## Neurospora crassa NCU01648 (Dolichyl-phosphate-mannose--protein mannosyltransferase)

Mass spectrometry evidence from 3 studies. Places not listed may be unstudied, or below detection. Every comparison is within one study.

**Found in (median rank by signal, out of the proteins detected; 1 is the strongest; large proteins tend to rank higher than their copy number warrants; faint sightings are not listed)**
- mycelium: rank 840 of 3600 (1 study)
- cultured cells: rank 890 of 3200 (2 studies, 700 to 1100)
- conidia: rank 1900 of 3600 (1 study)